## GLS, glutaminase, Macaca mulatta

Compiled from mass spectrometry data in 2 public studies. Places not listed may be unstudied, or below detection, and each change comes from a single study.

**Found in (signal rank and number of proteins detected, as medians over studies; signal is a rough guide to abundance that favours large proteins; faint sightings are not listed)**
• supramarginal gyrus: rank 320 of 6200 (1 study)
• frontal pole: rank 320 of 6000 (1 study)
• superior temporal gyrus: rank 360 of 6000 (1 study)
• dorsolateral prefrontal cortex: rank 170 of 1100 (1 study)
• hippocampus: rank 410 of 5800 (1 study)
• primary visual cortex: rank 220 of 1200 (1 study)
• entorhinal cortex: rank 240 of 1300 (1 study)
• hypothalamus: rank 530 of 6100 (1 study)
• kidney: rank 650 of 5900 (1 study)
• pancreas: rank 1200 of 5300 (1 study)
• spleen: rank 1400 of 6400 (1 study)
• skeletal muscle: rank 840 of 2000 (1 study)
• cecum: rank 1700 of 6500 (1 study)
• carotid artery: rank 1400 of 4500 (1 study)
• aortic arch: rank 1600 of 4800 (1 study)
• thymus: rank 2000 of 6800 (1 study)
• duodenum: rank 1800 of 5900 (1 study)
• ileocecum: rank 2000 of 5300 (1 study)
• pituitary gland: rank 2500 of 7200 (1 study)
• lung: rank 2300 of 6200 (1 study)
• femoral vein: rank 1800 of 3300 (1 study)
• femoral artery: rank 1900 of 3500 (1 study)
• uterus: rank 2300 of 4800 (1 study)
• adrenal gland: rank 2800 of 7100 (1 study)
• stomach: rank 3000 of 6600 (1 study)
• fallopian tube: rank 3200 of 6400 (1 study)
• thyroid gland: rank 2900 of 5000 (1 study)
• skin of back: rank 3500 of 5300 (1 study)